Title: Mitogen-activated protein kinase kinase kinase kinase 4 (MAP4K4) in Homo sapiens (entries 1 to 283 of 850)

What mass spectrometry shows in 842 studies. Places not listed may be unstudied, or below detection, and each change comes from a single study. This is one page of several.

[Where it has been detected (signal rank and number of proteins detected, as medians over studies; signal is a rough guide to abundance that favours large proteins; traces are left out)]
bone marrow-derived mesenchymal stromal cells | #94 of 650 (1 study)
Mast97 cells | #500 of 8700 (1 study)
endothelial cells | #380 of 4300 (1 study)
MAST109 cells | #550 of 8700 (1 study)
vertebra bone marrow | #440 of 5400 (1 study)
brainstem organoids | #410 of 3000 (1 study)
KCNR cells | #700 of 8700 (1 study)
mesenchymal stem cells | #630 of 6900 (2 studies, 590 to 670)
TIG-3 cells | #630 of 6700 (1 study)
C3A cells | #510 of 3400 (1 study)
embryoid bodies | #750 of 7200 (1 study)
OCI-Ly1 cells | #830 of 7900 (1 study)
3D bone model | #540 of 3300 (1 study)
liver sinusoidal endothelial cells | #790 of 6800 (1 study)
valve interstitial cells | #840 of 7600 (1 study)
kidney tubular epithelial cells | #950 of 9200 (1 study)
HFFF2 cells | #920 of 6700 (1 study)
skull bone marrow | #770 of 4300 (1 study)
stem cell-derived cerebral organoids | #880 of 5600 (1 study)
hepatic stellate cells | #980 of 6400 (1 study)
pelvis bone marrow | #900 of 5500 (1 study)
induced neurons | #1000 of 6700 (4 studies, 570 to 1400)
D283 Med cells | #1200 of 9600 (1 study)
A549 cells (Homo sapiens with Influenza B virus) | #950 of 5300 (1 study)
lung endothelial cells | #1200 of 8500 (1 study)
LNCaP AI cells | #1100 of 6700 (1 study)
cultured adipocytes | #1000 of 6000 (1 study)
brain endothelial cells | #1200 of 8500 (1 study)
bone marrow mesenchymal stem cells | #1000 of 5500 (2 studies, 620 to 1400)
HFFF2 cells (Homo sapiens with Human betaherpesvirus 5) | #1100 of 6800 (1 study)
kidney endothelial cells | #1300 of 8500 (1 study)
renal proximal tubular epithelial cells | #1200 of 7500 (1 study)
iPSC-derived neural cells | #1300 of 8300 (1 study)
renal proximal tubular epithelial cells (Homo sapiens with BK polyomavirus) | #1200 of 7500 (1 study)
aortic endothelial cells | #1100 of 6100 (2 studies, 940 to 1300)
iPSC-derived astrocytes (Homo sapiens with JC polyomavirus) | #1200 of 7600 (1 study)
cardiac endothelial cells | #1300 of 8400 (1 study)
Hep3B2.1-7 cells | #1200 of 6600 (1 study)
VL-17A cells | #1200 of 6100 (1 study)
hESC-derived organoids | #1300 of 7200 (1 study)
iPSC-derived neurons | #1200 of 6600 (5 studies, 400 to 2500)
T-ALL cells | #1300 of 7500 (1 study)
medulloblastoma tumor | #1400 of 8300 (1 study)
vertebra | #1200 of 5700 (1 study)
osteoblasts | #1300 of 7100 (1 study)
brain microvascular endothelial cells | #1100 of 4900 (5 studies, 400 to 1900)
SK-N-BE(2) cells (Homo sapiens with Human alphaherpesvirus 3) | #1200 of 5600 (1 study)
iPSC-derived midbrain progenitor cells | #1300 of 6700 (1 study)
pancreatic cancer cells | #1000 of 4000 (1 study)
HUVEC | #1300 of 6300 (6 studies, 1200 to 1600)
BJ-5ta cells | #1300 of 6400 (1 study)
HT-1080 cells | #1200 of 5000 (5 studies, 820 to 3300)
iPSC-derived cardiac cells | #1400 of 6800 (1 study)
iPSC-derived endothelial cells | #1400 of 6700 (1 study)
cholangiocytes | #1500 of 7500 (1 study)
liver endothelial cells | #1600 of 8400 (1 study)
midbrain organoids | #1100 of 4400 (2 studies, 800 to 1500)
pelvis | #1300 of 5400 (1 study)
A-498 cells | #1300 of 5300 (2 studies, 970 to 1600)
blood outgrowth endothelial cells | #1600 of 8300 (1 study)
MRC-5 cells (Homo sapiens with Simian adenovirus Y25 with Severe acute respiratory syndrome coronavirus 2) | #1400 of 5900 (1 study)
RD cells (Homo sapiens with Enterovirus A71) | #940 of 2600 (1 study)
MOLT-4 cells | #1400 of 5600 (2 studies, 960 to 1800)
COR-L24 cells | #1700 of 8500 (1 study)
Jurkat cells | #1400 of 5900 (16 studies, middle half 1200 to 1600)
RD cells | #1600 of 7700 (2 studies, 1200 to 2100)
RCC4 cells | #1500 of 6300 (1 study)
H9 embryonic stem cells | #1300 of 4600 (1 study)
synovial fibroblasts | #1400 of 6000 (1 study)
ERα-CALUX cells | #1300 of 4700 (1 study)
cultured breast cell line | #1600 of 6900 (1 study)
SH-SY5Y cells | #1600 of 7500 (12 studies, middle half 1000 to 2600)
placenta barrier model | #1600 of 7000 (1 study)
umbilical vein endothelial cells | #1400 of 5400 (5 studies, 860 to 2800)
hTERT RPE-1 cells | #1600 of 7100 (3 studies, 1300 to 2800)
medulloblastoma | #1700 of 7700 (2 studies, 1400 to 2000)
SUP-T1 cells | #1100 of 3100 (1 study)
HFF-1 cells | #1400 of 5400 (3 studies, 1300 to 1800)
skull | #1300 of 4200 (2 studies, 960 to 1500)
prostate cancer cells | #1900 of 9600 (1 study)
A673 cells | #1500 of 5900 (2 studies, 1200 to 1800)
DAOY cells | #1500 of 5900 (2 studies, 1000 to 2000)
dermal lymphatic endothelial cells | #1300 of 4600 (1 study)
bronchial epithelial cells (Homo sapiens with Severe acute respiratory syndrome coronavirus 2) | #1400 of 5400 (1 study)
bronchial epithelial cells (Homo sapiens with Severe acute respiratory syndrome-related coronavirus) | #1500 of 5400 (1 study)
Merkel cell carcinoma xenograft tumor (Homo sapiens with Mus musculus) | #2000 of 11000 (1 study)
LGG275 astrocytoma cells | #1500 of 5300 (1 study)
luminal progenitor cells | #1500 of 5800 (1 study)
CA1 region of hippocampus | #1500 of 5300 (1 study)
trophoblast stem cells | #1300 of 4400 (1 study)
MEG-01 cells | #1700 of 7300 (2 studies, 810 to 2600)
NALM-6 cells | #1800 of 8100 (1 study)
iPSC-derived microglia | #1600 of 6500 (3 studies, 1500 to 1700)
Huh7 cells (Homo sapiens with Severe acute respiratory syndrome coronavirus 2) | #1500 of 5900 (2 studies, 370 to 2700)
HEL92.1.7 cells | #1500 of 5800 (1 study)
iPSC-derived dopaminergic neurons | #1900 of 8800 (1 study)
cardiac organoids | #1400 of 5000 (2 studies, 1100 to 1800)
keratinocytes | #1300 of 4200 (4 studies, 810 to 1900)
SNU-423 cells | #1700 of 6600 (1 study)
meibomian gland carcinoma cells | #1200 of 3800 (1 study)
lentoid bodies | #1900 of 8700 (1 study)
HLE-B3 cells | #1400 of 4600 (1 study)
ChiPS4 cells | #1300 of 3900 (1 study)
451Lu cells | #1300 of 4000 (1 study)
double-positive cells | #1600 of 5800 (1 study)
HFF-1 cells (Homo sapiens with Human betaherpesvirus 5) | #1500 of 5100 (1 study)
neural stem cell spheroids | #1100 of 2600 (1 study)
endothelial colony forming cells | #1900 of 8300 (1 study)
BT-474 cells | #1900 of 8000 (2 studies, 1700 to 2000)
prostate tumor xenograft | #810 of 1500 (1 study)
iPSC-derived neuronal cells | #1800 of 7600 (1 study)
iPSC-derived macrophages | #1500 of 5300 (3 studies, 980 to 5000)
1321N1 cells | #2200 of 11000 (1 study)
TT cells | #1900 of 8100 (1 study)
SD-1 cells | #1600 of 5700 (1 study)
lymphoma cell lines | #2100 of 9100 (1 study)
cortical organoids | #1500 of 4900 (4 studies, 700 to 2300)
hippocampal graft (Homo sapiens with Mus musculus) | #1900 of 7600 (1 study)
PNT1A cells | #1600 of 5300 (1 study)
AGS cells | #1600 of 5300 (3 studies, 1100 to 2200)
iPSC-derived myoblasts | #1700 of 5700 (1 study)
iPSC-derived cortical neurons | #1600 of 5500 (2 studies, 1600 to 1700)
MD55A3 cells | #1900 of 7700 (1 study)
iPSC-derived cardioids | #1500 of 4600 (1 study)
cortical plate | #1100 of 2600 (1 study)
SET-2 cells | #1700 of 5900 (1 study)
ARPE-19 cells | #1800 of 6600 (2 studies, 1000 to 2600)
giant cell tumor of bone cells | #1900 of 7000 (1 study)
pluripotent stem cell-derived neurons | #1400 of 4100 (1 study)
HSMM-C3 cells | #1400 of 4100 (1 study)
OCI-AML3 cells | #1600 of 5100 (2 studies, 280 to 2900)
skeletal muscle | #1500 of 4700 (3 studies, 1100 to 2700)
bronchial epithelial cells | #1400 of 3600 (2 studies, 1000 to 1700)
SK-N-BE(2) cells | #1800 of 6600 (2 studies, 1200 to 2500)
induced pluripotent stem cells | #1900 of 6700 (19 studies, middle half 1300 to 2200)
iPSC-derived cardiomyocytes | #1800 of 6000 (7 studies, 1600 to 3500)
iPSC-derived retinal pigment epithelium | #2000 of 7600 (1 study)
T24 cells | #2000 of 7700 (2 studies, 1300 to 2700)
embryonic stem cells | #1900 of 7100 (6 studies, 640 to 4100)
dermal microvascular endothelial cells | #1900 of 6700 (2 studies, 1000 to 2700)
white matter | #1700 of 5200 (2 studies, 1300 to 2100)
DKFZ-BT66 cells | #1800 of 5700 (1 study)
blood | #1400 of 3400 (1 study)
low-grade serous ovarian cancer cells | #1400 of 3400 (1 study)
urothelial cells (Homo sapiens with BK polyomavirus) | #2000 of 7500 (1 study)
cancer cell lines | #2000 of 6900 (2 studies, 930 to 3000)
foreskin fibroblasts | #1300 of 3000 (3 studies, 1000 to 1900)
temporal cortex | #1700 of 5300 (1 study)
neural progenitor cells | #1900 of 6500 (4 studies, 1400 to 3000)
SU.86.86 cells | #2100 of 7900 (1 study)
trophectoderm-like cells | #2200 of 8600 (1 study)
PSN1 cells | #2300 of 8900 (1 study)
urothelial cells | #2100 of 7500 (1 study)
Ramos cells | #1800 of 5500 (4 studies, 1300 to 2300)
cortical neurons | #1100 of 2200 (1 study)
HepG2 cells | #2000 of 6700 (17 studies, middle half 1300 to 2200)
KG-1a cells | #1900 of 6000 (1 study)
neurons | #1800 of 5800 (1 study)
GSC456 glioblastoma stem cells | #2000 of 7000 (1 study)
testis | #1800 of 5700 (1 study)
fibroblasts | #2000 of 6800 (5 studies, 1300 to 3200)
HFF-1 cells (Homo sapiens with Monkeypox virus) | #1300 of 3000 (1 study)
proximal tubular epithelial cells | #1900 of 6400 (1 study)
pericytes | #2000 of 6500 (1 study)
adipose-derived stem cells | #1400 of 3100 (1 study)
THP-1 macrophages (Homo sapiens with Vaccinia virus) | #2100 of 7200 (1 study)
KGN cells | #1600 of 4100 (3 studies, 1600 to 2900)
LUHMES cells | #1700 of 4700 (2 studies, 1200 to 2200)
fibroblasts (Homo sapiens with Murine respirovirus) | #2100 of 7300 (1 study)
MDA-MB-231 cells | #1900 of 5700 (23 studies, middle half 1400 to 2700)
prefrontal cortex | #2300 of 8500 (1 study)
SKOV3-IP1 cells | #2000 of 6300 (1 study)
HT-29 cells | #2300 of 8300 (4 studies, 1400 to 3100)
dermal fibroblasts | #1900 of 5700 (8 studies, middle half 1700 to 2400)
UT-7 cells | #1900 of 5900 (1 study)
PC-3 cells | #2100 of 6600 (8 studies, middle half 1900 to 3400)
skin fibroblasts | #1600 of 4100 (7 studies, 1100 to 2200)
RS4;11 cells | #2000 of 5800 (1 study)
SK-HEP-1 cells | #1600 of 3600 (1 study)
skeletal muscle fibers | #1500 of 3200 (1 study)
myospheres | #1300 of 2500 (1 study)
low-grade serous ovarian carcinoma cell lines | #1900 of 5500 (1 study)
SW620 cells | #2300 of 7900 (1 study)
Expi293F cells | #1500 of 3400 (1 study)
neuroblastoma cells | #1600 of 3800 (1 study)
EBC-1 cells | #2200 of 7100 (1 study)
Ewing sarcoma xenograft tumors (Homo sapiens with Mus musculus) | #2000 of 5600 (1 study)
osteosarcoma cells | #2200 of 7100 (1 study)
Hs 578T cells | #2000 of 5600 (2 studies, 1200 to 2700)
DKFZ-BT40 cells | #2000 of 5600 (1 study)
MCF10A cells | #2000 of 6000 (8 studies, middle half 1300 to 2500)
cancer-associated fibroblasts | #2200 of 6700 (2 studies, 1700 to 2600)
BT-549 cells | #2200 of 7200 (2 studies, 2200 to 2300)
brain organoids (Homo sapiens with Oropouche virus) | #1900 of 5200 (1 study)
blood neutrophils | #1700 of 3900 (6 studies, 880 to 2200)
astrocytes | #1800 of 4800 (2 studies, 1200 to 2500)
Caco-2 cells (Homo sapiens with Severe acute respiratory syndrome coronavirus 2) | #2300 of 7400 (1 study)
HPAC cells | #1800 of 4300 (2 studies, 1400 to 2100)
cerebral organoids | #2100 of 6100 (7 studies, 1100 to 2600)
occipital artery | #1700 of 4200 (1 study)
JeKo-1 cells | #2000 of 5500 (1 study)
iPSC-derived astrocytes | #2200 of 6800 (4 studies, 1100 to 3700)
pericytes (Homo sapiens with Human immunodeficiency virus 1 with Severe acute respiratory syndrome coronavirus 2) | #2200 of 6500 (1 study)
platelets | #1700 of 3800 (2 studies, 1200 to 2200)
MRC-5 cells | #1900 of 4700 (2 studies, 1500 to 2300)
retinal pigment epithelium | #2300 of 7100 (1 study)
ECRF24 cells | #1600 of 3300 (1 study)
pericytes (Homo sapiens with Severe acute respiratory syndrome coronavirus 2) | #2200 of 6500 (1 study)
CD8+ CAR-T cells | #2200 of 6400 (1 study)
VCaP cells | #2300 of 7100 (1 study)
RKO cells | #2100 of 5600 (8 studies, middle half 1900 to 2800)
LX-2 cells | #2400 of 7300 (2 studies, 2100 to 2600)
frontal lobe | #1500 of 3000 (1 study)
placental villi | #1600 of 3200 (1 study)
cerebral cortex | #2200 of 6200 (2 studies, 1900 to 2500)
cardiac microtissue | #1600 of 3300 (1 study)
myoblasts (Homo sapiens with Zika virus) | #1600 of 3300 (1 study)
induced hepatocytes | #2200 of 5900 (1 study)
LOUCY cells | #1700 of 3600 (1 study)
HepAD38 cells | #1900 of 4400 (1 study)
RPTEC/TERT1 cells | #1600 of 3300 (2 studies, 1500 to 1800)
placental villi (Homo sapiens with Zika virus) | #1600 of 3200 (1 study)
UPMM2 cells | #1600 of 3000 (1 study)
Caco-2 cells | #2300 of 6800 (3 studies, 1400 to 2400)
U251 cells | #2100 of 5400 (3 studies, 1300 to 2200)
SNU-C5 cells (Homo sapiens with Escherichia coli) | #2700 of 9100 (1 study)
monocyte-derived mature dendritic cells (Homo sapiens with Human alphaherpesvirus 1) | #1800 of 3900 (1 study)
H441 cells | #2500 of 7700 (2 studies, 2200 to 2800)
macrophages | #1800 of 3900 (1 study)
pleura | #2100 of 5500 (1 study)
U-87 MG cells | #2500 of 7400 (3 studies, 690 to 2900)
MO3.13 cells | #1300 of 2000 (2 studies, 580 to 2000)
SK-N-SH cells (Homo sapiens with Severe acute respiratory syndrome coronavirus 2) | #2000 of 4600 (1 study)
THP-1 cells (Homo sapiens with Mycobacterium marinum) | #1600 of 3100 (1 study)
OCI-AML2 cells | #2200 of 6100 (1 study)
SW480 cells | #2500 of 7400 (6 studies, 1400 to 4100)
HCT116 cells | #2200 of 5900 (24 studies, middle half 1700 to 2700)
SK-MEL-239 cells | #2000 of 4700 (1 study)
LS180 cells | #3000 of 11000 (1 study)
KBM-7 cells | #2500 of 7500 (1 study)
HaCaT cells | #2700 of 8400 (3 studies, 1900 to 3000)
MV4-11 cells | #2400 of 6700 (5 studies, 1800 to 3900)
myoblasts | #1700 of 3400 (1 study)
LM2 cells | #2500 of 7400 (1 study)
mesangial cells | #2400 of 6800 (1 study)
HMEC-1 cells | #1700 of 3300 (1 study)
MOLM-13 cells | #2500 of 7600 (2 studies, 2200 to 2900)
frontal cortex | #2100 of 5300 (2 studies, 2000 to 2200)
OVCAR-8 cells | #1900 of 4100 (2 studies, 1300 to 2400)
Caki-2 cells | #1700 of 3300 (1 study)
HAP1 cells | #2500 of 7100 (9 studies, middle half 2000 to 3000)
neural stem cells | #2700 of 8400 (2 studies, 2100 to 3300)
iPSC-derived midbrain dopaminergic neurons | #2400 of 6800 (2 studies, 2100 to 2800)
NB4 cells | #2300 of 6000 (1 study)
C-28/I2 cells | #1800 of 3800 (1 study)
THP-1 macrophages | #2100 of 5200 (6 studies, 1200 to 3100)
Ishikawa cells | #2400 of 6800 (1 study)
limbal epithelial stem cells | #1900 of 4100 (1 study)
podocytes | #1500 of 2700 (2 studies, 1400 to 1700)
GAMG cells | #2500 of 7000 (2 studies, 1900 to 3100)
A375 cells | #2300 of 6000 (11 studies, middle half 1900 to 3100)
THP-1 cells (Homo sapiens with Semliki Forest virus) | #2100 of 4900 (1 study)
SNU-C5 cells | #2700 of 8000 (1 study)
NT2-D1 cells | #2100 of 4800 (1 study)
MOLT-16 cells | #1700 of 3400 (1 study)
JHOC-5 cells | #2500 of 6900 (2 studies, 2400 to 2600)
skeletal muscle myotubes | #1800 of 3400 (2 studies, 1400 to 2100)
glioblastoma tumor | #1700 of 3100 (1 study)
Ewing sarcoma cells | #2600 of 7300 (1 study)
OVCAR-3 cells | #2800 of 8700 (2 studies, 1900 to 3700)
articular chondrocytes | #2600 of 7200 (1 study)
HEK293 cells | #2500 of 7000 (28 studies, middle half 2100 to 3000)
SKM-1 cells | #2300 of 6000 (1 study)
peripheral blood mononuclear cells | #2400 of 6100 (2 studies, 1600 to 3100)
K029A cells | #2500 of 6600 (1 study)
hippocampus | #2100 of 4700 (2 studies, 2000 to 2200)
OCI-AML5 cells | #2300 of 5900 (1 study)
coronary artery endothelial cells | #1900 of 3900 (2 studies, 1400 to 2400)
KG-1 cells | #2400 of 6000 (1 study)
iPSC-derived podocytes | #1800 of 3400 (1 study)
ALL-SIL cells | #1800 of 3300 (1 study)
trophectoderm stem cells | #1700 of 3000 (1 study)
subcutaneous adipose tissue | #2100 of 4800 (2 studies, 1300 to 2900)